# gapA (Glyceraldehyde-3-phosphate dehydrogenase) in Staphylococcus aureus

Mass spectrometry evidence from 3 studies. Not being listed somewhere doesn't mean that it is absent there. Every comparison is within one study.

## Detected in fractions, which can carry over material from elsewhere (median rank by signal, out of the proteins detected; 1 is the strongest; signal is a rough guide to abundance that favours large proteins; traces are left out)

* cultured cells, insoluble fraction [rank 6 of 600 (1 study)]
* cultured cells, cytoplasm [rank 14 of 730 (1 study)]

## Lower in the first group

* S. aureus Newman cultured in TSB; crizotinib (0.5x MIC, 1 h) vs untreated: 2.4x (n=3)
* S. aureus Newman cultured in TSB; crizotinib (0.5x MIC, 2 h) vs untreated: 1.8x (n=3)